**GSDMD, Gasdermin D, Chlorocebus sabaeus**

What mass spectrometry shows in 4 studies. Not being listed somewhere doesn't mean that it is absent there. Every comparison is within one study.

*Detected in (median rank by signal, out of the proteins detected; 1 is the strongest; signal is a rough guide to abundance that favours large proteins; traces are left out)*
  Vero E6 cells; rank 1600 of 5100 (2 studies, 1400 to 1800)
  Vero E6 cells (Chlorocebus sabaeus with Severe acute respiratory syndrome coronavirus 2); rank 1800 of 4400 (3 studies, 620 to 2000)
  COS-7 cells; rank 4200 of 7900 (1 study)